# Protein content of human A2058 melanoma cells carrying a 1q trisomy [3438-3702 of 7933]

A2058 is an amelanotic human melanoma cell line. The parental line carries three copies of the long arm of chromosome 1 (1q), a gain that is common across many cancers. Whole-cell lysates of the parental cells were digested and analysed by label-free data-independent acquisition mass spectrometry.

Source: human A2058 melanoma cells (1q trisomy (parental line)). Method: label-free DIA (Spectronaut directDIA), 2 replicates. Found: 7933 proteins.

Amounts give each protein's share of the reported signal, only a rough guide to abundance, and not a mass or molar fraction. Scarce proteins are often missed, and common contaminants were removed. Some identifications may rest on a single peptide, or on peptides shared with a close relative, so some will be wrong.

Rank	Gene	Abundance (ppm)	Seen in
3438	NFATC2	40	2/2
3439	ARMC8	40	2/2
3440	CAVIN1	40	2/2
3441	STAT5A	40	2/2
3442	FUCA2	40	2/2
3443	UBE2G2	40	2/2
3444	ARFGAP3	40	2/2
3445	MARCHF5	40	2/2
3446	GBP1	40	2/2
3447	GON7	40	2/2
3448	ARL6IP4	40	2/2
3449	MRPL51	40	2/2
3450	MPRIP	40	2/2
3451	ROMO1	40	2/2
3452	HYPK	40	2/2
3453	GOLGA3	40	2/2
3454	RIDA	40	2/2
3455	NBN	40	2/2
3456	DHX33	40	2/2
3457	PTGR1	40	2/2
3458	MT-CO3	40	2/2
3459	HIF1AN	40	2/2
3460	RNF213	40	2/2
3461	CKB	40	2/2
3462	PREB	40	2/2
3463	MRPL35	40	2/2
3464	DPH1	40	2/2
3465	KGD4	40	2/2
3466	GYS1	40	2/2
3467	AP1S1	40	2/2
3468	CC2D1A	40	2/2
3469	BUD23	40	2/2
3470	ITM2C	40	2/2
3471	PCYT1A	40	2/2
3472	RSL24D1	40	2/2
3473	TIMM29	40	2/2
3474	TSC2	40	2/2
3475	UBE2G1	40	2/2
3476	DPF2	40	2/2
3477	SMAP2	40	2/2
3478	IGSF8	40	2/2
3479	WDR70	39	2/2
3480	TMED2	39	2/2
3481	IGFBP7	39	2/2
3482	SURF6	39	2/2
3483	ABHD12	39	2/2
3484	ABCB8	39	2/2
3485	GCDH	39	2/2
3486	CCDC22	39	2/2
3487	PPP4R3A	39	2/2
3488	NCK2	39	2/2
3489	CCS	39	2/2
3490	IGSF3	39	2/2
3491	DHTKD1	39	2/2
3492	GINS2	39	2/2
3493	CHCHD4	39	2/2
3494	SMPD4	39	2/2
3495	SMYD3	39	2/2
3496	KIF14	39	2/2
3497	MYD88	39	2/2
3498	ANAPC1	39	2/2
3499	ANPEP	39	2/2
3500	MTRR	39	2/2
3501	LSM14B	39	2/2
3502	MRPS14	39	2/2
3503	LRRC8A	39	2/2
3504	WDR6	39	2/2
3505	MMTAG2	39	2/2
3506	SEPTIN6	39	2/2
3507	TAB1	39	2/2
3508	POGLUT1	39	2/2
3509	AK4	39	2/2
3510	THG1L	39	2/2
3511	CYTH2	39	2/2
3512	MGST2	39	2/2
3513	RAB8A	39	2/2
3514	AFF4	39	2/2
3515	DERA	39	2/2
3516	FHL3	39	2/2
3517	SCAF1	39	2/2
3518	ADNP	39	2/2
3519	KSR1	39	2/2
3520	BCS1L	39	2/2
3521	RPP38	39	2/2
3522	STRN	39	2/2
3523	GPR155	39	2/2
3524	MYLK	39	2/2
3525	NFYB	39	2/2
3526	MTOR	39	2/2
3527	ARMCX3	39	2/2
3528	SP100	39	2/2
3529	OPA3	38	2/2
3530	AKAP9	38	2/2
3531	HMGCL	38	2/2
3532	ARFGEF2	38	2/2
3533	ZC3HC1	38	2/2
3534	TSC22D4	38	2/2
3535	UBR5	38	2/2
3536	ERAP2	38	2/2
3537	CDC23	38	2/2
3538	PDE4D	38	2/2
3539	EXOSC5	38	2/2
3540	PARVA	38	2/2
3541	COMMD9	38	2/2
3542	GSTM3	38	2/2
3543	NFIA	38	2/2
3544	UGCG	38	2/2
3545	MRPS21	38	2/2
3546	DAB2	38	2/2
3547	SLC25A21	38	2/2
3548	SORBS2	38	2/2
3549	AAGAB	38	2/2
3550	HACL1	38	2/2
3551	ARHGAP5	38	2/2
3552	ITGA1	38	2/2
3553	PHC1	38	2/2
3554	POLR3F	38	2/2
3555	THOC3	38	2/2
3556	AKAP8L	38	2/2
3557	SH3KBP1	38	2/2
3558	GGA2	38	2/2
3559	MNAT1	38	2/2
3560	THOC5	38	2/2
3561	MAP2K3	38	2/2
3562	PCCA	38	2/2
3563	STX5	38	2/2
3564	RPUSD3	38	2/2
3565	ITPR3	38	2/2
3566	TOR1B	38	2/2
3567	GALNT7	38	2/2
3568	MAPRE2	38	2/2
3569	RAI14	38	2/2
3570	TRAPPC1	38	2/2
3571	CERT1	38	2/2
3572	MEA1	38	2/2
3573	LATS1	38	2/2
3574	SLC4A7	38	2/2
3575	DUSP23	38	2/2
3576	EIF4E2	38	2/2
3577	CC2D1B	38	2/2
3578	CHAF1A	38	2/2
3579	LCMT2	38	2/2
3580	HAX1	37	2/2
3581	MPZL1	37	2/2
3582	APPL1	37	2/2
3583	GLRX2	37	2/2
3584	KYAT3	37	2/2
3585	RFC1	37	2/2
3586	ERLEC1	37	2/2
3587	C15orf40	37	2/2
3588	NAT14	37	2/2
3589	NADK2	37	2/2
3590	MAP4K4	37	2/2
3591	STX3	37	2/2
3592	LYPLAL1	37	2/2
3593	GNAQ	37	2/2
3594	SLC25A40	37	2/2
3595	PROCR	37	2/2
3596	TMF1	37	2/2
3597	LMO7	37	2/2
3598	UPF2	37	2/2
3599	ESRP1	37	1/2
3600	SLC35A4	37	2/2
3601	YIPF5	37	2/2
3602	PPP4R3B	37	2/2
3603	MORF4L1	37	2/2
3604	PSMB9	37	2/2
3605	SETD7	37	2/2
3606	TMEM230	37	2/2
3607	TSEN34	37	2/2
3608	ATXN2	37	2/2
3609	ADAM10	37	2/2
3610	ARFIP2	37	2/2
3611	CBX8	37	2/2
3612	ENTPD4	37	2/2
3613	TRIM2	37	2/2
3614	FUCA1	37	2/2
3615	ARHGEF11	37	2/2
3616	PLEKHO2	37	2/2
3617	UBR7	37	2/2
3618	WDR55	37	2/2
3619	COG5	37	2/2
3620	DNMBP	37	2/2
3621	PALM2AKAP2	37	2/2
3622	MRPL10	37	2/2
3623	TUSC2	37	2/2
3624	BIN3	37	2/2
3625	HECTD3	37	2/2
3626	COMMD5	37	2/2
3627	PRKAB1	37	2/2
3628	SNRPF	37	2/2
3629	BOLA3	37	2/2
3630	MRPS16	37	2/2
3631	POLA2	37	2/2
3632	USP47	37	2/2
3633	TNFAIP3	37	2/2
3634	TTC9C	37	2/2
3635	PPIL4	37	2/2
3636	MRPL53	37	2/2
3637	SLC7A2	37	2/2
3638	TBC1D9B	37	2/2
3639	KCTD12	37	2/2
3640	RBM5	37	2/2
3641	PCID2	36	2/2
3642	AFDN	36	2/2
3643	OTULIN	36	2/2
3644	NGDN	36	2/2
3645	STK4	36	2/2
3646	DNAAF10	36	2/2
3647	CSNK1G3	36	2/2
3648	URI1	36	2/2
3649	ARIH2	36	2/2
3650	GMPR	36	2/2
3651	BLOC1S6	36	2/2
3652	SVIP	36	2/2
3653	CASK	36	2/2
3654	CCDC134	36	2/2
3655	NARS2	36	2/2
3656	PFKFB2	36	2/2
3657	PRKCI	36	2/2
3658	AGA	36	2/2
3659	SMPDL3A	36	2/2
3660	SLC4A1AP	36	2/2
3661	ACAP2	36	2/2
3662	USP4	36	2/2
3663	S100A1	36	2/2
3664	TERF2IP	36	2/2
3665	ASB6	36	2/2
3666	ARIH1	36	2/2
3667	MAN2A1	36	2/2
3668	ASRGL1	36	2/2
3669	PCBP3	36	2/2
3670	AAR2	36	2/2
3671	NAA20	36	2/2
3672	PTGR3	36	2/2
3673	RIOK1	36	2/2
3674	OTUD7B	36	2/2
3675	NHERF2	36	2/2
3676	CDC42EP4	36	2/2
3677	PDCD2L	36	2/2
3678	SPRY4	36	2/2
3679	PTS	36	2/2
3680	URB1	36	2/2
3681	CHMP7	36	2/2
3682	NCKIPSD	36	2/2
3683	PPP1R2	36	2/2
3684	ALDH6A1	36	2/2
3685	BOD1	36	2/2
3686	CENPB	36	2/2
3687	NELFA	36	2/2
3688	PRC1	36	2/2
3689	ARHGAP29	36	2/2
3690	RBM15B	36	2/2
3691	DESI1	36	2/2
3692	SLC25A19	36	2/2
3693	B3GAT3	36	2/2
3694	MT-CO1	36	2/2
3695	TMEM11	36	2/2
3696	METTL14	36	2/2
3697	TLE4	35	2/2
3698	MRPS30	35	2/2
3699	FAM111A	35	2/2
3700	ATP2A3	35	2/2
3701	AGPAT3	35	2/2
3702	PIP5K1A	35	2/2